# Clostridioides difficile CD630_23690, Uncharacterized protein

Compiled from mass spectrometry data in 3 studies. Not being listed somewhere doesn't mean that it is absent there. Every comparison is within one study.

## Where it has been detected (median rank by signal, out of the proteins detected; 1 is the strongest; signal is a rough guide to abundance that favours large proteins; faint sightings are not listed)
• cultured cells	#120 of 1700 (2 studies, 89 to 140)
• cultured cells (Clostridioides difficile with Agathobacter rectalis)	#400 of 1700 (1 study)

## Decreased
• Clostridioides difficile 630 grown anaerobically in mGAM medium | co-culture with Agathobacter rectalis vs mono-culture | 3.2-fold (n=4)
• spores of Clostridioides difficile 630 vs vegetative cells of Clostridioides difficile 630 grown in culture | spores vs vegetative cells | 2.7-fold (n=3)